== Sus scrofa SSBP1 (Single-stranded DNA-binding protein) ==

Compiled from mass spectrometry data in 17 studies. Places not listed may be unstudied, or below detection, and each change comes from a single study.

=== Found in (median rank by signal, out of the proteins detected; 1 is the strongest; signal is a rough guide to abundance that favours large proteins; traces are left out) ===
- anterior pituitary cells  no. 300 of 6400 (1 study)
- sperm  no. 560 of 1500 (2 studies, 500 to 620)
- sperm  no. 700 of 1700 (1 study)
- heart left ventricle  no. 1100 of 3500 (1 study)
- pancreatic ductal organoids  no. 1700 of 8300 (1 study)
- liver  no. 1500 of 5600 (1 study)
- cecum  no. 1400 of 3500 (1 study)
- lung  no. 1700 of 4600 (1 study)
- stomach pylorus  no. 1400 of 3000 (1 study)
- ileum  no. 1500 of 3300 (1 study)
- pancreas  no. 2200 of 6500 (2 studies, 1800 to 2600)
- jejunum  no. 1800 of 3500 (1 study)
- cerebral cortex  no. 2100 of 4600 (1 study)
- peripheral blood mononuclear cells  no. 1700 of 2800 (1 study)
- caudate nucleus  no. 2300 of 5100 (1 study)
- stomach fundus  no. 1600 of 2400 (1 study)
- airway leukocytes  no. 1600 of 2400 (1 study)
- endometrium  no. 2500 of 5100 (1 study)
- lung  no. 2900 of 6100 (1 study)
- duodenum  no. 2300 of 3500 (1 study)
- granulosa cells  no. 2600 of 4300 (1 study)
- proximal colon  no. 2400 of 3500 (1 study)

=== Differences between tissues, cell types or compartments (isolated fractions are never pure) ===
- jejunum vs proximal colon, in gastrointestinal mucus of adult pig: 1.3× higher (n=3)